**Sus scrofa XP_020946119.1 (elongation factor 1-delta isoform X2)**

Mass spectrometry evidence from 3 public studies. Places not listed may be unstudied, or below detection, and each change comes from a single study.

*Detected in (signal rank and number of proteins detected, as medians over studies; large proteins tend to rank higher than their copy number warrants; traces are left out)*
triceps brachii muscle  rank 200 of 950 (1 study)
biceps femoris muscle  rank 220 of 910 (1 study)
maxillary alveolar bone  rank 160 of 430 (1 study)
mandibular alveolar bone  rank 150 of 400 (1 study)
heart  rank 360 of 1300 (2 studies, 270 to 460)